## TIC62 Protein TIC 62, chloroplastic, Oryza sativa [Q10A77]

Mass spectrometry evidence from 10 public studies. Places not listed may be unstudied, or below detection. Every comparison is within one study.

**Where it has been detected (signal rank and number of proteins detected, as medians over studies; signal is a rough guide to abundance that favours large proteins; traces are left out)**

  leaf [#890 of 6200 (7 studies, 69 to 4000)]
  seedling [#1000 of 4200 (1 study)]
  leaf (Oryza sativa with Magnaporthe oryzae) [#1300 of 2300 (1 study)]
  shoot (Oryza sativa with Rhizoctonia solani) [#2100 of 4300 (1 study)]
  shoot [#2200 of 4300 (1 study)]

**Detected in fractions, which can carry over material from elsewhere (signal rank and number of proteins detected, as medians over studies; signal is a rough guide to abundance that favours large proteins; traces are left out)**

  chloroplasts, membranes [#91 of 440 (1 study)]